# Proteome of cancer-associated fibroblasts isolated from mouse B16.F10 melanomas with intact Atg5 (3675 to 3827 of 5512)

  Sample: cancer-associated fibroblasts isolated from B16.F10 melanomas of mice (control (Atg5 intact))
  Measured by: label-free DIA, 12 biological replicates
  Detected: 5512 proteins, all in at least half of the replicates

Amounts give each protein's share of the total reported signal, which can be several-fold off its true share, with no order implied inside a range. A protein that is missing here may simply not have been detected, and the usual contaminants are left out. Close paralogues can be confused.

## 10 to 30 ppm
{"gene": "Abhd10", "protein_id": "Q6PE15", "protein_name": "Palmitoyl-protein thioesterase ABHD10, mitochondrial"}
{"gene": "Adarb1", "protein_id": "Q91ZS8", "protein_name": "Double-stranded RNA-specific editase 1"}
{"gene": "Adck1", "protein_id": "Q9D0L4", "protein_name": "AarF domain-containing protein kinase 1"}
{"gene": "Aff4", "protein_id": "Q9ESC8", "protein_name": "AF4/FMR2 family member 4"}
{"gene": "Akt2", "protein_id": "Q60823", "protein_name": "RAC-beta serine/threonine-protein kinase"}
{"gene": "Ankle2", "protein_id": "Q6P1H6", "protein_name": "Ankyrin repeat and LEM domain-containing protein 2"}
{"gene": "Ano6", "protein_id": "Q6P9J9", "protein_name": "Anoctamin-6"}
{"gene": "Ap1s2", "protein_id": "Q9DB50", "protein_name": "AP-1 complex subunit sigma-2"}
{"gene": "Apaf1", "protein_id": "O88879", "protein_name": "Apoptotic protease-activating factor 1"}
{"gene": "Arhgap21", "protein_id": "Q6DFV3", "protein_name": "Rho GTPase-activating protein 21"}
{"gene": "Arid2", "protein_id": "E9Q7E2", "protein_name": "AT-rich interactive domain-containing protein 2"}
{"gene": "Arrb1", "protein_id": "Q8BWG8", "protein_name": "Beta-arrestin-1"}
{"gene": "Ascc2", "protein_id": "Q91WR3", "protein_name": "Activating signal cointegrator 1 complex subunit 2"}
{"gene": "Atad2b", "protein_id": "E9Q166", "protein_name": "ATPase family, AAA domain-containing 2B"}
{"gene": "Bag3", "protein_id": "Q9JLV1", "protein_name": "BAG family molecular chaperone regulator 3"}
{"gene": "Bcr", "protein_id": "Q6PAJ1", "protein_name": "Breakpoint cluster region protein"}
{"gene": "Bcs1l", "protein_id": "Q9CZP5", "protein_name": "Mitochondrial chaperone BCS1"}
{"gene": "Bnip1", "protein_id": "Q6QD59", "protein_name": "Vesicle transport protein SEC20"}
{"gene": "Brd3", "protein_id": "Q8K2F0", "protein_name": "Bromodomain-containing protein 3"}
{"gene": "Camk1/Camk1d", "protein_id": "Q91YS8", "protein_name": "Calcium/calmodulin-dependent protein kinase type 1"}
{"gene": "Chd8", "protein_id": "Q09XV5", "protein_name": "Chromodomain-helicase-DNA-binding protein 8"}
{"gene": "Chmp1a", "protein_id": "Q921W0", "protein_name": "Charged multivesicular body protein 1a"}
{"gene": "Chmp6", "protein_id": "P0C0A3", "protein_name": "Charged multivesicular body protein 6"}
{"gene": "Cnot2", "protein_id": "Q8C5L3", "protein_name": "CCR4-NOT transcription complex subunit 2"}
{"gene": "Cox17", "protein_id": "P56394", "protein_name": "Cytochrome c oxidase copper chaperone"}
{"gene": "Cox7b", "protein_id": "P56393", "protein_name": "Cytochrome c oxidase subunit 7B, mitochondrial"}
{"gene": "Custos", "protein_id": "Q3UY34", "protein_name": "Protein CUSTOS"}
{"gene": "Cyth2", "protein_id": "P63034", "protein_name": "Cytohesin-2"}
{"gene": "Ddx28", "protein_id": "Q9CWT6", "protein_name": "Probable ATP-dependent RNA helicase DDX28"}
{"gene": "Ddx52", "protein_id": "Q8K301", "protein_name": "Probable ATP-dependent RNA helicase DDX52"}
{"gene": "Dgat1", "protein_id": "Q9Z2A7", "protein_name": "Diacylglycerol O-acyltransferase 1"}
{"gene": "Dhcr24", "protein_id": "Q8VCH6", "protein_name": "Delta(24)-sterol reductase"}
{"gene": "Dnajc5", "protein_id": "P60904", "protein_name": "DnaJ homolog subfamily C member 5"}
{"gene": "Dnmt3a", "protein_id": "O88508", "protein_name": "DNA (cytosine-5)-methyltransferase 3A"}
{"gene": "Dstyk", "protein_id": "Q6XUX1", "protein_name": "Dual serine/threonine and tyrosine protein kinase"}
{"gene": "Dvl2", "protein_id": "Q60838", "protein_name": "Segment polarity protein dishevelled homolog DVL-2"}
{"gene": "Ehbp1l1", "protein_id": "Q99MS7", "protein_name": "EH domain-binding protein 1-like protein 1"}
{"gene": "Epm2aip1", "protein_id": "Q8VEH5", "protein_name": "EPM2A-interacting protein 1"}
{"gene": "Eps15", "protein_id": "P42567", "protein_name": "Epidermal growth factor receptor substrate 15"}
{"gene": "Fyttd1", "protein_id": "Q91Z49", "protein_name": "UAP56-interacting factor"}
{"gene": "Gabarapl2", "protein_id": "P60521", "protein_name": "Gamma-aminobutyric acid receptor-associated protein-like 2"}
{"gene": "Gabrr1", "protein_id": "P56475", "protein_name": "Gamma-aminobutyric acid receptor subunit rho-1"}
{"gene": "Gatad2b", "protein_id": "Q8VHR5", "protein_name": "Transcriptional repressor p66-beta"}
{"gene": "Gemin4", "protein_id": "Q6P6L6", "protein_name": "Gem (Nuclear organelle) associated protein 4"}
{"gene": "Gne", "protein_id": "Q91WG8", "protein_name": "Bifunctional UDP-N-acetylglucosamine 2-epimerase/N-acetylmannosamine kinase"}
{"gene": "Gng7", "protein_id": "Q61016", "protein_name": "Guanine nucleotide-binding protein G(I)/G(S)/G(O) subunit gamma-7"}
{"gene": "Gtf3c5", "protein_id": "Q8R2T8", "protein_name": "General transcription factor 3C polypeptide 5"}
{"gene": "Haus3", "protein_id": "Q8QZX2", "protein_name": "HAUS augmin-like complex subunit 3"}
{"gene": "Helb", "protein_id": "Q6NVF4", "protein_name": "DNA helicase B"}
{"gene": "Hspbp1", "protein_id": "Q99P31", "protein_name": "Hsp70-binding protein 1"}
{"gene": "Ifi47", "protein_id": "Q61635", "protein_name": "GTP-binding protein"}
{"gene": "Ift122", "protein_id": "Q6NWV3", "protein_name": "Intraflagellar transport protein 122 homolog"}
{"gene": "Igf1r", "protein_id": "Q60751", "protein_name": "Insulin-like growth factor 1 receptor"}
{"gene": "Ilkap", "protein_id": "Q8R0F6", "protein_name": "Integrin-linked kinase-associated serine/threonine phosphatase 2C"}
{"gene": "Itch", "protein_id": "Q8C863", "protein_name": "E3 ubiquitin-protein ligase Itchy"}
{"gene": "Ivns1abp", "protein_id": "Q920Q8", "protein_name": "Influenza virus NS1A-binding protein homolog"}
{"gene": "Jmy", "protein_id": "Q9QXM1", "protein_name": "Junction-mediating and -regulatory protein"}
{"gene": "Kdm2a", "protein_id": "P59997", "protein_name": "Lysine-specific demethylase 2A"}
{"gene": "Kif11", "protein_id": "Q6P9P6", "protein_name": "Kinesin-like protein KIF11"}
{"gene": "Kif13b", "protein_id": "A0A286YCV9", "protein_name": "Kinesin family member 13B"}
{"gene": "Kifap3", "protein_id": "P70188", "protein_name": "Kinesin-associated protein 3"}
{"gene": "Kntc1", "protein_id": "Q8C3Y4", "protein_name": "Kinetochore-associated protein 1"}
{"gene": "Kpna3", "protein_id": "O35344", "protein_name": "Importin subunit alpha-4"}
{"gene": "Lmbrd2", "protein_id": "Q8C561", "protein_name": "G-protein coupled receptor-associated protein LMBRD2"}
{"gene": "Lmo7", "protein_id": "E9PYF4", "protein_name": "LIM domain only 7"}
{"gene": "Lrch4", "protein_id": "Q921G6", "protein_name": "Leucine-rich repeat and calponin homology domain-containing protein 4"}
{"gene": "Macrod1", "protein_id": "Q922B1", "protein_name": "ADP-ribose glycohydrolase MACROD1"}
{"gene": "Man2a2", "protein_id": "Q8BRK9", "protein_name": "Alpha-mannosidase 2x"}
{"gene": "Map3k5", "protein_id": "O35099", "protein_name": "Mitogen-activated protein kinase kinase kinase 5"}
{"gene": "Map6", "protein_id": "Q7TSJ2", "protein_name": "Microtubule-associated protein 6"}
{"gene": "Marcksl1", "protein_id": "P28667", "protein_name": "MARCKS-related protein"}
{"gene": "Maz", "protein_id": "P56671", "protein_name": "Myc-associated zinc finger protein"}
{"gene": "Mdc1", "protein_id": "Q5PSV9", "protein_name": "Mediator of DNA damage checkpoint protein 1"}
{"gene": "Mtg1", "protein_id": "Q8R2R6", "protein_name": "Mitochondrial ribosome-associated GTPase 1"}
{"gene": "Myd88", "protein_id": "P22366", "protein_name": "Myeloid differentiation primary response protein MyD88"}
{"gene": "Myo10", "protein_id": "F8VQB6", "protein_name": "Unconventional myosin-X"}
{"gene": "Nabp2", "protein_id": "Q8R2Y9", "protein_name": "SOSS complex subunit B1"}
{"gene": "Naga", "protein_id": "Q9QWR8", "protein_name": "Alpha-N-acetylgalactosaminidase"}
{"gene": "Nf2", "protein_id": "P46662", "protein_name": "Merlin"}
{"gene": "Nol11", "protein_id": "Q8BJW5", "protein_name": "Nucleolar protein 11"}
{"gene": "Nop9", "protein_id": "Q8BMC4", "protein_name": "Nucleolar protein 9"}
{"gene": "Nr2c2", "protein_id": "P49117", "protein_name": "Nuclear receptor subfamily 2 group C member 2"}
{"gene": "Nrf1", "protein_id": "Q9WU00", "protein_name": "Nuclear respiratory factor 1"}
{"gene": "Nt5dc3", "protein_id": "Q3UHB1", "protein_name": "5'-nucleotidase domain-containing protein 3"}
{"gene": "Nudt9", "protein_id": "Q8BVU5", "protein_name": "ADP-ribose pyrophosphatase, mitochondrial"}
{"gene": "Osbpl1a", "protein_id": "Q91XL9", "protein_name": "Oxysterol-binding protein-related protein 1"}
{"gene": "Ostf1", "protein_id": "Q62422", "protein_name": "Osteoclast-stimulating factor 1"}
{"gene": "Otud6b", "protein_id": "Q8K2H2", "protein_name": "Deubiquitinase OTUD6B"}
{"gene": "Otulin", "protein_id": "Q3UCV8", "protein_name": "Ubiquitin thioesterase otulin"}
{"gene": "Oxnad1", "protein_id": "Q8VE38", "protein_name": "Oxidoreductase NAD-binding domain-containing protein 1"}
{"gene": "P10404", "protein_id": "P10404", "protein_name": "MLV-related proviral Env polyprotein"}
{"gene": "Pacsin3", "protein_id": "Q99JB8", "protein_name": "Protein kinase C and casein kinase II substrate protein 3"}
{"gene": "Pax3/Pax7", "protein_id": "P24610", "protein_name": "Paired box protein Pax-3"}
{"gene": "Pdk1", "protein_id": "Q8BFP9", "protein_name": "[Pyruvate dehydrogenase (acetyl-transferring)] kinase isozyme 1, mitochondrial"}
{"gene": "Phf3", "protein_id": "B2RQG2", "protein_name": "PHD finger protein 3"}
{"gene": "Pi4k2b", "protein_id": "Q8CBQ5", "protein_name": "Phosphatidylinositol 4-kinase type 2-beta"}
{"gene": "Pisd", "protein_id": "Q8BSF4", "protein_name": "Phosphatidylserine decarboxylase proenzyme, mitochondrial"}
{"gene": "Pkn2", "protein_id": "Q8BWW9", "protein_name": "Serine/threonine-protein kinase N2"}
{"gene": "Plekho2", "protein_id": "Q8K124", "protein_name": "Pleckstrin homology domain-containing family O member 2"}
{"gene": "Plpp2", "protein_id": "Q9DAX2", "protein_name": "Phospholipid phosphatase 2"}
{"gene": "Plxna1", "protein_id": "P70206", "protein_name": "Plexin-A1"}
{"gene": "Pola1", "protein_id": "P33609", "protein_name": "DNA polymerase alpha catalytic subunit"}
{"gene": "Pold1", "protein_id": "P52431", "protein_name": "DNA polymerase delta catalytic subunit"}
{"gene": "Polr3a", "protein_id": "B2RXC6", "protein_name": "DNA-directed RNA polymerase subunit"}
{"gene": "Ppip5k1/Ppip5k2", "protein_id": "A2ARP1", "protein_name": "Inositol hexakisphosphate and diphosphoinositol-pentakisphosphate kinase 1"}
{"gene": "Ppp2r5c", "protein_id": "Q60996", "protein_name": "Serine/threonine-protein phosphatase 2A 56 kDa regulatory subunit gamma isoform"}
{"gene": "Ppp6r1", "protein_id": "Q7TSI3", "protein_name": "Serine/threonine-protein phosphatase 6 regulatory subunit 1"}
{"gene": "Ppwd1", "protein_id": "Q8CEC6", "protein_name": "Peptidylprolyl isomerase domain and WD repeat-containing protein 1"}
{"gene": "Prcp", "protein_id": "Q7TMR0", "protein_name": "Lysosomal Pro-X carboxypeptidase"}
{"gene": "Prkrip1", "protein_id": "Q9CWV6", "protein_name": "PRKR-interacting protein 1"}
{"gene": "Pus10", "protein_id": "Q9D3U0", "protein_name": "tRNA pseudouridine synthase Pus10"}
{"gene": "Q9CWU4", "protein_id": "Q9CWU4", "protein_name": "UPF0690 protein C1orf52 homolog"}
{"gene": "Rab11b", "protein_id": "P46638", "protein_name": "Ras-related protein Rab-11B"}
{"gene": "Rab23", "protein_id": "P35288", "protein_name": "Ras-related protein Rab-23"}
{"gene": "Rapgef4", "protein_id": "Q9EQZ6", "protein_name": "Rap guanine nucleotide exchange factor 4"}
{"gene": "Rnf123", "protein_id": "Q5XPI3", "protein_name": "E3 ubiquitin-protein ligase RNF123"}
{"gene": "Rrp36", "protein_id": "Q3UFY0", "protein_name": "Ribosomal RNA processing protein 36 homolog"}
{"gene": "Rrp8", "protein_id": "Q9DB85", "protein_name": "Ribosomal RNA-processing protein 8"}
{"gene": "Rsl24d1", "protein_id": "Q99L28", "protein_name": "Probable ribosome biogenesis protein RLP24"}
{"gene": "Rtn4ip1", "protein_id": "Q924D0", "protein_name": "NAD(P)H oxidoreductase RTN4IP1, mitochondrial"}
{"gene": "Sel1l", "protein_id": "Q9Z2G6", "protein_name": "Protein sel-1 homolog 1"}
{"gene": "Sirt5", "protein_id": "Q8K2C6", "protein_name": "NAD-dependent protein deacylase sirtuin-5, mitochondrial"}
{"gene": "Slc25a22", "protein_id": "Q9D6M3", "protein_name": "Mitochondrial glutamate carrier 1"}
{"gene": "Slc25a32", "protein_id": "Q8BMG8", "protein_name": "Solute carrier family 25 member 32"}
{"gene": "Slc25a40", "protein_id": "Q8BGP6", "protein_name": "Mitochondrial glutathione transporter SLC25A40"}
{"gene": "Smpd1", "protein_id": "Q04519", "protein_name": "Sphingomyelin phosphodiesterase"}
{"gene": "Snrpc", "protein_id": "Q62241", "protein_name": "U1 small nuclear ribonucleoprotein C"}
{"gene": "Spout1", "protein_id": "Q3UHX9", "protein_name": "28S rRNA (uridine-N(3))-methyltransferase"}
{"gene": "Stk38l", "protein_id": "Q7TSE6", "protein_name": "Serine/threonine-protein kinase 38-like"}
{"gene": "Stxbp5", "protein_id": "Q8K400", "protein_name": "Syntaxin-binding protein 5"}
{"gene": "Tapt1", "protein_id": "Q4VBD2", "protein_name": "Transmembrane anterior posterior transformation protein 1"}
{"gene": "Tbc1d24", "protein_id": "Q3UUG6", "protein_name": "TBC1 domain family member 24"}
{"gene": "Tmem97", "protein_id": "Q8VD00", "protein_name": "Sigma intracellular receptor 2"}
{"gene": "Tram1", "protein_id": "Q91V04", "protein_name": "Translocating chain-associated membrane protein 1"}
{"gene": "Tsen2", "protein_id": "Q6P7W5", "protein_name": "tRNA-splicing endonuclease subunit Sen2"}
{"gene": "Ttc39b", "protein_id": "Q8BYY4", "protein_name": "Tetratricopeptide repeat protein 39B"}
{"gene": "Ube2g2", "protein_id": "P60605", "protein_name": "Ubiquitin-conjugating enzyme E2 G2"}
{"gene": "Ubl5", "protein_id": "Q9EPV8", "protein_name": "Ubiquitin-like protein 5"}
{"gene": "Ubp1", "protein_id": "Q811S7", "protein_name": "Upstream-binding protein 1"}
{"gene": "Utp20", "protein_id": "Q5XG71", "protein_name": "Small subunit processome component 20 homolog"}
{"gene": "Vapb", "protein_id": "Q9QY76", "protein_name": "Vesicle-associated membrane protein-associated protein B"}
{"gene": "Vps33b", "protein_id": "P59016", "protein_name": "Vacuolar protein sorting-associated protein 33B"}
{"gene": "Wdhd1", "protein_id": "P59328", "protein_name": "WD repeat and HMG-box DNA-binding protein 1"}
{"gene": "Wdr45", "protein_id": "Q91VM3", "protein_name": "WD repeat domain phosphoinositide-interacting protein 4"}
{"gene": "Wdr54", "protein_id": "Q9R0D8", "protein_name": "WD repeat-containing protein 54"}
{"gene": "Wdr55", "protein_id": "Q9CX97", "protein_name": "WD repeat-containing protein 55"}
{"gene": "Wtip/Ajuba/Limd1", "protein_id": "Q7TQJ8", "protein_name": "Wilms tumor protein 1-interacting protein"}
{"gene": "Yaf2", "protein_id": "Q99LW6", "protein_name": "YY1-associated factor 2"}
{"gene": "Yipf3", "protein_id": "Q3UDR8", "protein_name": "Protein YIPF3"}
{"gene": "Ythdc1", "protein_id": "E9Q5K9", "protein_name": "YTH domain-containing protein 1"}
{"gene": "Zc3h14", "protein_id": "Q8BJ05", "protein_name": "Zinc finger CCCH domain-containing protein 14"}
{"gene": "Zc3h4", "protein_id": "Q6ZPZ3", "protein_name": "Zinc finger CCCH domain-containing protein 4"}
{"gene": "Zc3hc1", "protein_id": "Q80YV2", "protein_name": "Zinc finger C3HC-type protein 1"}